**Mus musculus Tpk1 (Thiamine pyrophosphokinase 1) [Q9R0M5]**

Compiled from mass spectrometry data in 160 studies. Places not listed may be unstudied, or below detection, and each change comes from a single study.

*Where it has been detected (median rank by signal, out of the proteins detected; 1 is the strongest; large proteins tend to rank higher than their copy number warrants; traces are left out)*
- kidney glomerulus: #1100 of 8800 (1 study)
- urine: #560 of 2000 (1 study)
- small intestine: #1200 of 6000 (2 studies, 1100 to 1300)
- large intestine: #1400 of 7300 (1 study)
- kidney cortex: #780 of 1700 (1 study)
- pancreas: #1600 of 7000 (3 studies, 1600 to 2300)
- stomach: #1700 of 7700 (3 studies, 1400 to 3500)
- kidney: #1400 of 5200 (24 studies, middle half 880 to 1900)
- Hepa 1-6 cells: #2000 of 7800 (1 study)
- jejunum: #2200 of 7600 (2 studies, 850 to 3500)
- IMG microglial cells: #2300 of 8300 (1 study)
- colon: #2500 of 8200 (4 studies, 2000 to 3500)
- intestinal organoids: #1900 of 4400 (2 studies, 1600 to 2100)
- cecum: #1900 of 4200 (1 study)
- liver: #2200 of 5200 (61 studies, middle half 1800 to 2600)
- astrocytes: #2500 of 6800 (2 studies, 2400 to 2600)
- peritoneal macrophages: #2600 of 6800 (1 study)
- fetal liver HSPCs: #1800 of 3300 (1 study)
- submandibular gland: #2000 of 3900 (1 study)
- muscle: #2000 of 3500 (1 study)
- primary hepatocytes: #2400 of 4900 (2 studies, 2400 to 2500)
- glomerulus: #2500 of 5100 (4 studies, 1600 to 4000)
- pancreatic islets: #2700 of 5700 (4 studies, 1500 to 4000)
- prostate: #2000 of 3100 (2 studies, 1900 to 2200)
- lung: #3100 of 6600 (9 studies, middle half 2200 to 3800)
- liver sinusoidal endothelial cells: #3100 of 6500 (1 study)
- splenic red pulp macrophages: #3100 of 6400 (1 study)
- marginal zone B cells: #2700 of 4900 (1 study)
- splenic marginal zone B cells: #2700 of 4900 (1 study)
- forebrain: #3400 of 7600 (1 study)
- glomeruli: #3900 of 9700 (1 study)
- subcutaneous white adipose tissue: #3100 of 6100 (3 studies, 2700 to 3600)
- BV-2 cells: #3600 of 8100 (1 study)
- sublingual gland: #2500 of 3900 (1 study)
- gonadal adipose tissue: #3300 of 6400 (1 study)
- sciatic nerve: #3200 of 5800 (2 studies, 1600 to 4700)
- brain endothelial cells: #3300 of 6400 (2 studies, 2500 to 4100)
- intestinal epithelial cells: #3600 of 7300 (1 study)
- alveolar macrophages: #2700 of 4000 (1 study)
- distal colon: #3300 of 6000 (1 study)
- epididymal white adipose tissue: #3600 of 6700 (2 studies, 3300 to 3900)
- proximal colon: #3400 of 5900 (1 study)
- cultured microglia: #3700 of 7000 (1 study)
- intestine: #3900 of 7600 (3 studies, 1200 to 4100)
- colon epithelial cells: #3900 of 7300 (2 studies, 2900 to 4800)
- gonadal white adipocytes: #4000 of 7600 (1 study)
- brown adipose tissue: #3800 of 7000 (2 studies, 2300 to 5300)
- cortex: #3800 of 6700 (1 study)
- spleen: #4300 of 8200 (6 studies, 3500 to 4600)
- calvarial osteoblasts: #3400 of 4800 (1 study)
- pancreatic cancer organoids: #3400 of 5100 (1 study)
- bone marrow-derived macrophages: #3900 of 6300 (3 studies, 2300 to 4300)
- ovary: #4300 of 7900 (1 study)
- testis: #4600 of 8900 (2 studies, 4500 to 4800)
- podocytes: #4200 of 7400 (1 study)
- microglia: #4500 of 8300 (2 studies, 3200 to 5800)
- ileum: #3900 of 6100 (1 study)
- kidney tubules: #4000 of 6600 (1 study)
- pancreatic epithelial cells: #3700 of 5400 (1 study)
- hippocampus: #4200 of 7000 (2 studies, 3700 to 4600)
- pancreatic cancer cells: #4300 of 7100 (1 study)
- spleen B cells: #3900 of 5900 (2 studies, 3600 to 4300)
- B cells: #4400 of 7000 (2 studies, 4300 to 4500)
- thymus: #4700 of 7900 (2 studies, 4300 to 5100)
- heart: #4400 of 6800 (2 studies, 4300 to 4400)
- cerebellum: #4200 of 6000 (1 study)
- hepatocytes: #4800 of 7600 (3 studies, 2400 to 4900)
- CD8+ T cells: #5100 of 7900 (1 study)
- bone marrow: #5300 of 7600 (2 studies, 4300 to 6200)
- visceral adipose tissue: #5700 of 8700 (1 study)
- subcutaneous adipose tissue: #5800 of 8700 (1 study)

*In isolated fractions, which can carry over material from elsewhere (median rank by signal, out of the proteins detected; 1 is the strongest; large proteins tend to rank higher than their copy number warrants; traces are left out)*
- kidney, nuclear extract: #1700 of 7200 (1 study)
- brain microvessels, microvascular fragments: #2000 of 9100 (1 study)
- liver, cytoplasm: #1900 of 6600 (1 study)

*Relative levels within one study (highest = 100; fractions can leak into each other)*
- kidney 100, liver 40, brain 16
- kidney 100, small intestine 31, stomach 25, large intestine 25, down to brain 3

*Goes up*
- trametinib plus nintedanib (3 days) vs untreated, in secreted proteins in concentrated culture supernatant of mouse 9091 pancreatic cancer cells: quantified only in 9091 day 3 (n=3)
- trametinib plus nintedanib (7 days) vs untreated, in secreted proteins in concentrated culture supernatant of mouse 9091 pancreatic cancer cells: quantified only in 9091 day 7 (n=3)
- quizartinib (24 h) vs untreated, in mouse Ba/F3 cells expressing FLT3-ITD with the insertion in the tyrosine kinase domain: 1.5x (n=4)
- T-cadherin siRNA vs control siRNA, in C2C12 mouse myotubes: 1.5x (n=4)
- germ-free vs conventional microbiota, in cecum of adult female C57BL/6J mice: 1.8x (n=7)
- differentiated enterocyte-like state (Wnt inhibition with IWP-2) vs crypt-like state (Wnt stimulation with CHIR99021), in mini-gut organoids grown from mouse Lgr5+ intestinal stem cells in Matrigel: 3.6x (n=3)
- differentiated (Wnt inhibition, IWP-2) vs crypt-like (Wnt stimulation, CHIR99021), in mini-gut organoids grown in Matrigel from mouse Lgr5+ intestinal stem cells: 3.6x (n=3)
- 4 weeks vs 1 week of age, in kidney of C57BL/6J mice: 2.1x (n=10)
- hepatocyte-specific Atg7 knockout vs control, in cytoplasmic fraction of livers from 3-month-old C57BL/6 mice: 1.7x
- hepatocyte Atg7 knockout with p62 S351A vs control, in cytoplasmic fraction of livers from 3-month-old C57BL/6 mice: 1.5x
- HCC recurrence vs no recurrence, in distant normal liver tissue of mice with hepatocellular carcinoma: 1.8x (n=7)

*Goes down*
- activated vs naive, in primary B cells from mouse lymph nodes: 2x (n=3)
- LPS and IL-4 (24 h) vs naive, in CD19+ B cells sorted from lymph nodes of adult C57BL/6 mice: 1.8x (n=3)
- anti-CD40 + IL-4 (40 h) vs naive, in B cells purified from lymph nodes of adult C57BL/6 mice: 2.2x (n=3)
- anti-IgM (40 h) vs naive, in B cells purified from lymph nodes of adult C57BL/6 mice: 2.2x (n=3)
- anti-IgM + anti-CD40 (40 h) vs naive, in B cells purified from lymph nodes of adult C57BL/6 mice: 3.1x (n=3)
- anti-IgM + anti-CD40 + IL-4 (40 h) vs naive, in B cells purified from lymph nodes of adult C57BL/6 mice: 2.8x (n=3)
- anti-IgM + IL-4 (40 h) vs naive, in B cells purified from lymph nodes of adult C57BL/6 mice: 2x (n=3)
- CD3/CD28 activation for 24 h vs non-stimulated, empty vector, in primary CD4+ T cells from mice transduced with an empty vector: 2.8x (n=4)
- 6-AN/Cys@ZIF-8 (24 h) vs untreated, in mouse Hepa1-6 hepatoma cells: 1.7x (n=4)
- LPS (24 h) vs untreated, in wild type cells, in immortalized adult-derived mouse microglial (IMG) cells: 1.5x (n=3)
- Pam3CSK4 priming then transfected Kdo2-lipid A vs untreated, in immortalized bone-marrow-derived macrophages from mice: quantified only in Untreated (n=3)
- Pam3CSK4 priming then transfected lipid IVa vs untreated, in immortalized bone-marrow-derived macrophages from mice: quantified only in Untreated (n=3)
- wild-type Citrobacter rodentium infection vs uninfected, in intestinal epithelial cells isolated from the colon of mice: 1.9x (n=2)
- unilateral ureteral obstruction vs sham operation, in kidney of adult mice: 7.7x (n=5)
- Apc/Smad4 intestinal cancer cachexia vs wild-type littermates, males, in liver of C57BL/6N-background mice: 1.3x (n=2)
- CCl4 vs olive oil control, in liver of male C57BL/6 mice: 1.4x (n=3)
- zygotene vs leptotene spermatocytes, in sorted male germ cells from mouse testis: 2.5x (n=3)
- HDAC1 knockout vs wild type, under classical Th2 polarisation, in in vitro polarised CD4+ T cells from spleen and lymph nodes of mice: 1.5x (n=4)

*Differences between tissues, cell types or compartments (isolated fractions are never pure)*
- isolated brain endothelial cells vs full brain tissue, in Mus musculus: 4.9x higher (n=4)
- kidney vs brain, in Mus musculus: 7.5x higher (n=2)
- kidney vs brain, in Mus musculus: 6.2x higher (n=2)
- kidney vs liver, ZT4, in Mus musculus nuclear extract: 3.4x higher (n=3)
- kidney vs liver, ZT10, in Mus musculus nuclear extract: 2.4x higher (n=3)
- liver vs brain, in Mus musculus: 2.5x higher (n=2)
- lung vs liver, ZT10, in Mus musculus nuclear extract: 2.5x lower (n=3)
- pDC vs cDC2, in Mus musculus: 3.5x higher (n=4)